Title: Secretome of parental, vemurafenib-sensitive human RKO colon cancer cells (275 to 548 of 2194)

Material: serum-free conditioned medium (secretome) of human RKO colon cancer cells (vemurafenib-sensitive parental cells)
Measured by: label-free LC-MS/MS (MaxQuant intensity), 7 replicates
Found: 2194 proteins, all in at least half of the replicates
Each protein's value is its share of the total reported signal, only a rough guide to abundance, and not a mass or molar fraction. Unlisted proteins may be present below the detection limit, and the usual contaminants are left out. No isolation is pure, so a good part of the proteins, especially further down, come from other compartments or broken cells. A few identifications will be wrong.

NAMPT (Nicotinamide phosphoribosyltransferase) [P43490]: 0.065%; UPP1 (Uridine phosphorylase 1) [Q16831]: 0.065%; PSMB4 (Proteasome subunit beta type-4) [P28070]: 0.065%; AK2 (Adenylate kinase 2, mitochondrial) [P54819]: 0.065%; SSB (Lupus La protein) [P05455]: 0.065%; AIFM1 (Apoptosis-inducing factor 1, mitochondrial) [O95831]: 0.064%; HSP90AB2P (Putative heat shock protein HSP 90-beta 2) [Q58FF8]: 0.063%; ARPC2 (Actin-related protein 2/3 complex subunit 2) [O15144]: 0.063%; PEPD (Xaa-Pro dipeptidase) [P12955]: 0.063%.
ASNS (Asparagine synthetase [glutamine-hydrolyzing]) [P08243]: 0.063%; CYRIB (CYFIP-related Rac1 interactor B) [Q9NUQ9]: 0.063%; FH (Fumarate hydratase, mitochondrial) [P07954]: 0.062%; GART (Trifunctional purine biosynthetic protein adenosine-3) [P22102]: 0.062%; PTGFRN (Prostaglandin F2 receptor negative regulator) [Q9P2B2]: 0.062%; TBCA (Tubulin-specific chaperone A) [O75347]: 0.062%; SDC4 (Syndecan-4) [P31431]: 0.062%; CANT1 (Soluble calcium-activated nucleotidase 1) [Q8WVQ1]: 0.062%; ADAM10 (Disintegrin and metalloproteinase domain-containing protein 10) [O14672]: 0.061%.
AHSA1 (Activator of 90 kDa heat shock protein ATPase homolog 1) [O95433]: 0.061%; FRAS1 (Extracellular matrix organizing protein FRAS1) [Q86XX4]: 0.06%; CLSTN3 (Calsyntenin-3) [Q9BQT9]: 0.06%; NOTCH1 (Neurogenic locus notch homolog protein 1) [P46531]: 0.06%; SNX9 (Sorting nexin-9) [Q9Y5X1]: 0.06%; UBE2L3 (Ubiquitin-conjugating enzyme E2 L3) [P68036]: 0.06%; ST13/ST13P4/ST13P5 (Hsc70-interacting protein) [P50502]: 0.059%; DSP (Desmoplakin) [P15924]: 0.058%; CPVL (Probable serine carboxypeptidase CPVL) [Q9H3G5]: 0.058%.
NUDT5 (ADP-sugar pyrophosphatase) [Q9UKK9]: 0.058%; TPP2 (Tripeptidyl-peptidase 2) [P29144]: 0.058%; HSPE1 (10 kDa heat shock protein, mitochondrial) [P61604]: 0.058%; HNRNPL (Heterogeneous nuclear ribonucleoprotein L) [P14866]: 0.057%; CST3 (Cystatin-C) [P01034]: 0.057%; CTSA (Lysosomal protective protein) [P10619]: 0.057%; ARPC1B (Actin-related protein 2/3 complex subunit 1B) [O15143]: 0.057%; PTPA (Serine/threonine-protein phosphatase 2A activator) [Q15257]: 0.056%; EIF3B (Eukaryotic translation initiation factor 3 subunit B) [P55884]: 0.056%.
EEF1D (Elongation factor 1-delta) [P29692]: 0.056%; CDC37 (Hsp90 co-chaperone Cdc37) [Q16543]: 0.056%; CAPZB (F-actin-capping protein subunit beta) [P47756]: 0.056%; CD109 (CD109 antigen) [Q6YHK3]: 0.055%; PGM2 (Phosphopentomutase) [Q96G03]: 0.055%; PLBD2 (Putative phospholipase B-like 2) [Q8NHP8]: 0.054%; DYNC1H1 (Cytoplasmic dynein 1 heavy chain 1) [Q14204]: 0.054%; TGM2 (Protein-glutamine gamma-glutamyltransferase 2) [P21980]: 0.054%; IPO5 (Importin-5) [O00410]: 0.054%.
CD44 (CD44 antigen) [P16070]: 0.054%; PARP1 (Poly [ADP-ribose] polymerase 1) [P09874]: 0.053%; ANXA5 (Annexin A5) [P08758]: 0.053%; XPO1 (Exportin-1) [O14980]: 0.053%; PABPC1 (Polyadenylate-binding protein 1) [P11940]: 0.053%; IARS1 (Isoleucine--tRNA ligase, cytoplasmic) [P41252]: 0.053%; RGMB (Repulsive guidance molecule B) [Q6NW40]: 0.052%; S100A13 (Protein S100-A13) [Q99584]: 0.051%; IQGAP1 (Ras GTPase-activating-like protein IQGAP1) [P46940]: 0.051%.
KARS1 (Lysine--tRNA ligase) [Q15046]: 0.051%; RPLP0/RPLP0P6 (Large ribosomal subunit protein uL10) [P05388]: 0.051%; PAICS (Bifunctional phosphoribosylaminoimidazole carboxylase/phosphoribosylaminoimidazole succinocarboxamide synthetase) [P22234]: 0.051%; ALDH9A1 (4-trimethylaminobutyraldehyde dehydrogenase) [P49189]: 0.051%; GFUS (GDP-L-fucose synthase) [Q13630]: 0.051%; TXNDC17 (Thioredoxin domain-containing protein 17) [Q9BRA2]: 0.051%; GLRX3 (Glutaredoxin-3) [O76003]: 0.05%; MAN2B1 (Lysosomal alpha-mannosidase) [O00754]: 0.049%; SPTBN1 (Spectrin beta chain, non-erythrocytic 1) [Q01082]: 0.049%.
PPA1 (Inorganic pyrophosphatase) [Q15181]: 0.049%; MINPP1 (Multiple inositol polyphosphate phosphatase 1) [Q9UNW1]: 0.048%; TPM3 (Tropomyosin alpha-3 chain) [P06753]: 0.048%; AGRN (Agrin) [O00468]: 0.048%; HLA-A (HLA class I histocompatibility antigen, A alpha chain) [P04439]: 0.048%; RARS1 (Arginine--tRNA ligase, cytoplasmic) [P54136]: 0.048%; SF3B3 (Splicing factor 3B subunit 3) [Q15393]: 0.047%; ASAH1 (Acid ceramidase) [Q13510]: 0.047%; SERPINB9 (Serpin B9) [P50453]: 0.046%.
PRMT1 (Protein arginine N-methyltransferase 1) [Q99873]: 0.046%; HSP90B1 (Endoplasmin) [P14625]: 0.045%; NANS (N-acetylneuraminate-9-phosphate synthase) [Q9NR45]: 0.045%; ACTR2 (Actin-related protein 2) [P61160]: 0.045%; GLUD1/GLUD2 (Glutamate dehydrogenase 1, mitochondrial) [P00367]: 0.044%; RNASE4 (Ribonuclease 4) [P34096]: 0.044%; YBX1 (Y-box-binding protein 1) [P67809]: 0.044%; CDCP1 (CUB domain-containing protein 1) [Q9H5V8]: 0.044%; FDPS (Farnesyl pyrophosphate synthase) [P14324]: 0.043%.
FBLN1 (Fibulin-1) [P23142]: 0.043%; SFPQ (Splicing factor, proline- and glutamine-rich) [P23246]: 0.043%; ADGRG6 (Adhesion G-protein coupled receptor G6) [Q86SQ4]: 0.043%; HNRNPR (Heterogeneous nuclear ribonucleoprotein R) [O43390]: 0.042%; TGOLN2 (Trans-Golgi network integral membrane protein 2) [O43493]: 0.042%; NARS1 (Asparagine--tRNA ligase, cytoplasmic) [O43776]: 0.042%; RANBP1 (Ran-specific GTPase-activating protein) [P43487]: 0.042%; SUPT16H (FACT complex subunit SPT16) [Q9Y5B9]: 0.042%; EIF3A (Eukaryotic translation initiation factor 3 subunit A) [Q14152]: 0.042%.
DUT (Deoxyuridine 5'-triphosphate nucleotidohydrolase, mitochondrial) [P33316]: 0.041%; CSE1L (Exportin-2) [P55060]: 0.041%; NBL1 (Neuroblastoma suppressor of tumorigenicity 1) [P41271]: 0.041%; TXNL1 (Thioredoxin-like protein 1) [O43396]: 0.04%; PRSS22 (Brain-specific serine protease 4) [Q9GZN4]: 0.04%; EEF1B2 (Elongation factor 1-beta) [P24534]: 0.04%; A1CF (APOBEC1 complementation factor) [Q9NQ94]: 0.04%; EIF1AX/EIF1AY (Eukaryotic translation initiation factor 1A, X-chromosomal) [P47813]: 0.04%; MAT2A (S-adenosylmethionine synthase isoform type-2) [P31153]: 0.04%.
CUL1 (Cullin-1) [Q13616]: 0.04%; DARS1 (Aspartate--tRNA ligase, cytoplasmic) [P14868]: 0.039%; ATP5F1B (ATP synthase F(1) complex subunit beta, mitochondrial) [P06576]: 0.039%; HNRNPC (Heterogeneous nuclear ribonucleoproteins C1/C2) [P07910]: 0.039%; ANXA1 (Annexin A1) [P04083]: 0.039%; SHMT2 (Serine hydroxymethyltransferase, mitochondrial) [P34897]: 0.039%; PTGR1 (Prostaglandin reductase 1) [Q14914]: 0.039%; HMGB2 (High mobility group protein B2) [P26583]: 0.039%; NRP1 (Neuropilin-1) [O14786]: 0.039%.
SYNE2 (Nesprin-2) [Q8WXH0]: 0.038%, seen in 6 of 7; CLIC4 (Chloride intracellular channel protein 4) [Q9Y696]: 0.038%; CRYZ (Quinone oxidoreductase) [Q08257]: 0.038%; CAPZA1 (F-actin-capping protein subunit alpha-1) [P52907]: 0.038%; CAPG (Macrophage-capping protein) [P40121]: 0.038%; CLN5 (Bis(monoacylglycero)phosphate synthase CLN5) [O75503]: 0.038%; DPP3 (Dipeptidyl peptidase 3) [Q9NY33]: 0.038%; MAP2K1 (Dual specificity mitogen-activated protein kinase kinase 1) [Q02750]: 0.037%; LRP8 (Low-density lipoprotein receptor-related protein 8) [Q14114]: 0.037%.
FTL (Ferritin light chain) [P02792]: 0.037%; BCAM (Basal cell adhesion molecule) [P50895]: 0.037%; PAFAH1B1 (Platelet-activating factor acetylhydrolase IB subunit beta) [P43034]: 0.037%; CBR3 (Carbonyl reductase [NADPH] 3) [O75828]: 0.037%; HNRNPAB (Heterogeneous nuclear ribonucleoprotein A/B) [Q99729]: 0.036%; CKMT1A (Creatine kinase U-type, mitochondrial) [P12532]: 0.036%; CAPN2 (Calpain-2 catalytic subunit) [P17655]: 0.036%; PSME1 (Proteasome activator complex subunit 1) [Q06323]: 0.036%; ERP44 (Endoplasmic reticulum resident protein 44) [Q9BS26]: 0.036%.
UBE2V1 (Ubiquitin-conjugating enzyme E2 variant 1) [Q13404]: 0.036%; NIBAN2 (Protein Niban 2) [Q96TA1]: 0.036%; GBA1 (Lysosomal acid glucosylceramidase) [P04062]: 0.036%; PRDX4 (Peroxiredoxin-4) [Q13162]: 0.036%; MMP1 (Interstitial collagenase) [P03956]: 0.036%; S100A6 (Protein S100-A6) [P06703]: 0.035%; CCN3 (CCN family member 3) [P48745]: 0.035%; RPLP1 (Large ribosomal subunit protein P1) [P05386]: 0.035%; ECM1 (Extracellular matrix protein 1) [Q16610]: 0.035%.
EIF3C/EIF3CL (Eukaryotic translation initiation factor 3 subunit C) [Q99613]: 0.035%; CS (Citrate synthase, mitochondrial) [O75390]: 0.035%; CMPK1 (UMP-CMP kinase) [P30085]: 0.035%; HMGN2 (Non-histone chromosomal protein HMG-17) [P05204]: 0.035%; PSMD5 (26S proteasome non-ATPase regulatory subunit 5) [Q16401]: 0.035%; NAP1L1 (Nucleosome assembly protein 1-like 1) [P55209]: 0.035%; GANAB (Neutral alpha-glucosidase AB) [Q14697]: 0.035%; G3BP1 (Ras GTPase-activating protein-binding protein 1) [Q13283]: 0.035%; SIRPA/SIRPB1 (Tyrosine-protein phosphatase non-receptor type substrate 1) [P78324]: 0.034%.
EXT2 (Exostosin-2) [Q93063]: 0.034%; ATP1A1 (Sodium/potassium-transporting ATPase subunit alpha-1) [P05023]: 0.034%; YWHAQ (14-3-3 protein theta) [P27348]: 0.034%; PRPF19 (Pre-mRNA-processing factor 19) [Q9UMS4]: 0.034%; ECPAS (Proteasome adapter and scaffold protein ECM29) [Q5VYK3]: 0.034%; CPOX (Oxygen-dependent coproporphyrinogen-III oxidase, mitochondrial) [P36551]: 0.034%; EIF2S3/EIF2S3B (Eukaryotic translation initiation factor 2 subunit 3) [P41091]: 0.034%; ADH5 (Alcohol dehydrogenase class-3) [P11766]: 0.034%; PSMD1 (26S proteasome non-ATPase regulatory subunit 1) [Q99460]: 0.034%.
RAD23B (UV excision repair protein RAD23 homolog B) [P54727]: 0.034%; FAH (Fumarylacetoacetase) [P16930]: 0.033%; GBE1 (1,4-alpha-glucan-branching enzyme) [Q04446]: 0.033%; LAP3 (Cytosol aminopeptidase) [P28838]: 0.033%; CD55 (Complement decay-accelerating factor) [P08174]: 0.033%; NAA15 (N-alpha-acetyltransferase 15, NatA auxiliary subunit) [Q9BXJ9]: 0.032%; USP14 (Ubiquitin carboxyl-terminal hydrolase 14) [P54578]: 0.032%; MGAT5 (Alpha-1,6-mannosylglycoprotein 6-beta-N-acetylglucosaminyltransferase A) [Q09328]: 0.032%; TRIM28 (Transcription intermediary factor 1-beta) [Q13263]: 0.032%.
ACOT7 (Cytosolic acyl coenzyme A thioester hydrolase) [O00154]: 0.032%; GGCT (Gamma-glutamylcyclotransferase) [O75223]: 0.032%; SLC3A2 (Amino acid transporter heavy chain SLC3A2) [P08195]: 0.032%; B4GAT1 (Beta-1,4-glucuronyltransferase 1) [O43505]: 0.031%; SRM (Spermidine synthase) [P19623]: 0.031%; LIF (Leukemia inhibitory factor) [P15018]: 0.031%; GUSB (Beta-glucuronidase) [P08236]: 0.031%; HK1 (Hexokinase-1) [P19367]: 0.031%; MAN2B2 (Epididymis-specific alpha-mannosidase) [Q9Y2E5]: 0.031%.
SMS (Spermine synthase) [P52788]: 0.031%; SPTBN2 (Spectrin beta chain, non-erythrocytic 2) [O15020]: 0.031%, seen in 6 of 7; SUMO2 (Small ubiquitin-related modifier 2) [P61956]: 0.031%; SIAE (Sialate O-acetylesterase) [Q9HAT2]: 0.031%; TNPO1 (Transportin-1) [Q92973]: 0.031%; PREP (Prolyl endopeptidase) [P48147]: 0.031%; JUP (Junction plakoglobin) [P14923]: 0.03%; IFI30 (Gamma-interferon-inducible lysosomal thiol reductase) [P13284]: 0.03%; MYL6 (Myosin light polypeptide 6) [P60660]: 0.03%.
KIF5B (Kinesin-1 heavy chain) [P33176]: 0.03%; SORD (Sorbitol dehydrogenase) [Q00796]: 0.03%; LARS1 (Leucine--tRNA ligase, cytoplasmic) [Q9P2J5]: 0.03%; PSMC2 (26S proteasome regulatory subunit 7) [P35998]: 0.03%; HMGN1 (Non-histone chromosomal protein HMG-14) [P05114]: 0.029%; PLS3 (Plastin-3) [P13797]: 0.029%; OXCT1 (Succinyl-CoA:3-ketoacid coenzyme A transferase 1, mitochondrial) [P55809]: 0.029%; SSBP1 (Single-stranded DNA-binding protein, mitochondrial) [Q04837]: 0.029%; CBX3 (Chromobox protein homolog 3) [Q13185]: 0.029%.
GALNS (N-acetylgalactosamine-6-sulfatase) [P34059]: 0.029%; MAN2A1 (Alpha-mannosidase 2) [Q16706]: 0.029%; UROD (Uroporphyrinogen decarboxylase) [P06132]: 0.029%; IDH1 (Isocitrate dehydrogenase [NADP] cytoplasmic) [O75874]: 0.029%; CAST (Calpastatin) [P20810]: 0.029%; AP2B1 (AP-2 complex subunit beta) [P63010]: 0.029%; GNB2 (Guanine nucleotide-binding protein G(I)/G(S)/G(T) subunit beta-2) [P62879]: 0.028%; NUDCD1 (NudC domain-containing protein 1) [Q96RS6]: 0.028%; AIMP1 (Aminoacyl tRNA synthase complex-interacting multifunctional protein 1) [Q12904]: 0.028%.
LRSAM1 (E3 ubiquitin-protein ligase LRSAM1) [Q6UWE0]: 0.028%, seen in 6 of 7; ACAT2 (Acetyl-CoA acetyltransferase, cytosolic) [Q9BWD1]: 0.028%; CA2 (Carbonic anhydrase 2) [P00918]: 0.028%; CYCS (Cytochrome c) [P99999]: 0.028%; HNRNPU (Heterogeneous nuclear ribonucleoprotein U) [Q00839]: 0.028%; SERPINH1 (Serpin H1) [P50454]: 0.028%; PGM1 (Phosphoglucomutase-1) [P36871]: 0.028%; THOP1 (Thimet oligopeptidase) [P52888]: 0.028%; CNDP2 (Cytosolic non-specific dipeptidase) [Q96KP4]: 0.028%.
S100A2 (Protein S100-A2) [P29034]: 0.028%; GFPT1 (Glutamine--fructose-6-phosphate aminotransferase [isomerizing] 1) [Q06210]: 0.027%; HPSE (Heparanase) [Q9Y251]: 0.027%; IMPA1 (Inositol monophosphatase 1) [P29218]: 0.027%; PSMD3 (26S proteasome non-ATPase regulatory subunit 3) [O43242]: 0.027%; LGALS1 (Galectin-1) [P09382]: 0.027%; EXTL2 (Exostosin-like 2) [Q9UBQ6]: 0.027%; VWA3B (von Willebrand factor A domain-containing protein 3B) [Q502W6]: 0.027%; H3C15/H3-4/H3-3A/… (Histone H3.2) [Q71DI3]: 0.027%.
PSMD6 (26S proteasome non-ATPase regulatory subunit 6) [Q15008]: 0.027%; YARS1 (Tyrosine--tRNA ligase, cytoplasmic) [P54577]: 0.027%; RUVBL1 (RuvB-like 1) [Q9Y265]: 0.027%; S100A9 (Protein S100-A9) [P06702]: 0.027%; LAIR2 (Leukocyte-associated immunoglobulin-like receptor 2) [Q6ISS4]: 0.026%; PSMC1 (26S proteasome regulatory subunit 4) [P62191]: 0.026%; ARCN1 (Coatomer subunit delta) [P48444]: 0.026%; ERH (Enhancer of rudimentary homolog) [P84090]: 0.026%; MELTF (Melanotransferrin) [P08582]: 0.026%.
VAT1 (Synaptic vesicle membrane protein VAT-1 homolog) [Q99536]: 0.026%; GALNT7 (N-acetylgalactosaminyltransferase 7) [Q86SF2]: 0.026%; SORT1 (Sortilin) [Q99523]: 0.026%; PSMB2 (Proteasome subunit beta type-2) [P49721]: 0.026%; EIF4A3 (Eukaryotic initiation factor 4A-III) [P38919]: 0.026%; COPA (Coatomer subunit alpha) [P53621]: 0.026%; PSME2 (Proteasome activator complex subunit 2) [Q9UL46]: 0.026%; PTGES3 (Prostaglandin E synthase 3) [Q15185]: 0.025%; HYOU1 (Hypoxia up-regulated protein 1) [Q9Y4L1]: 0.025%.
TIMP2 (Metalloproteinase inhibitor 2) [P16035]: 0.025%; LRRC59 (Leucine-rich repeat-containing protein 59) [Q96AG4]: 0.025%; OPLAH (5-oxoprolinase) [O14841]: 0.025%; CORO1B (Coronin-1B) [Q9BR76]: 0.025%; ARRDC1 (Arrestin domain-containing protein 1) [Q8N5I2]: 0.025%; EFTUD2 (116 kDa U5 small nuclear ribonucleoprotein component) [Q15029]: 0.025%; EHD1 (EH domain-containing protein 1) [Q9H4M9]: 0.025%; BCCIP (BRCA2 and CDKN1A-interacting protein) [Q9P287]: 0.025%; YWHAB (14-3-3 protein beta/alpha) [P31946]: 0.025%.
TWF2 (Twinfilin-2) [Q6IBS0]: 0.024%; ETF1 (Eukaryotic peptide chain release factor subunit 1) [P62495]: 0.024%; PPP1CA (Serine/threonine-protein phosphatase PP1-alpha catalytic subunit) [P62136]: 0.024%; DHX9 (ATP-dependent RNA helicase A) [Q08211]: 0.024%; MANBA (Beta-mannosidase) [O00462]: 0.024%; PPP2CA (Serine/threonine-protein phosphatase 2A catalytic subunit alpha isoform) [P67775]: 0.024%; ADSS2 (Adenylosuccinate synthetase isozyme 2) [P30520]: 0.024%; WDR5 (WD repeat-containing protein 5) [P61964]: 0.024%; DDX17 (Probable ATP-dependent RNA helicase DDX17) [Q92841]: 0.024%.
ARPC4 (Actin-related protein 2/3 complex subunit 4) [P59998]: 0.024%; TSN (Translin) [Q15631]: 0.024%; MBTPS1 (Membrane-bound transcription factor site-1 protease) [Q14703]: 0.024%; SYNCRIP (Heterogeneous nuclear ribonucleoprotein Q) [O60506]: 0.023%; BPNT1 (3'(2'),5'-bisphosphate nucleotidase 1) [O95861]: 0.023%; QSOX2 (Sulfhydryl oxidase 2) [Q6ZRP7]: 0.023%; MT2A/MT1G/MT1M (Metallothionein-2) [P02795]: 0.023%; EIF3L (Eukaryotic translation initiation factor 3 subunit L) [Q9Y262]: 0.023%; SMG1 (Serine/threonine-protein kinase SMG1) [Q96Q15]: 0.023%.
ALDOC (Fructose-bisphosphate aldolase C) [P09972]: 0.023%; ESD (S-formylglutathione hydrolase) [P10768]: 0.023%; CGREF1 (Cell growth regulator with EF hand domain protein 1) [Q99674]: 0.023%; PSMC3 (26S proteasome regulatory subunit 6A) [P17980]: 0.023%; GALNT18 (Polypeptide N-acetylgalactosaminyltransferase 18) [Q6P9A2]: 0.023%; MTHFD1 (C-1-tetrahydrofolate synthase, cytoplasmic) [P11586]: 0.023%; RPL10A (Large ribosomal subunit protein uL1) [P62906]: 0.023%; SSRP1 (FACT complex subunit SSRP1) [Q08945]: 0.023%; QDPR (Dihydropteridine reductase) [P09417]: 0.023%.
BSG (Basigin) [P35613]: 0.023%; EIF3D (Eukaryotic translation initiation factor 3 subunit D) [O15371]: 0.023%; MAPK1 (Mitogen-activated protein kinase 1) [P28482]: 0.022%; SUMO1 (Small ubiquitin-related modifier 1) [P63165]: 0.022%.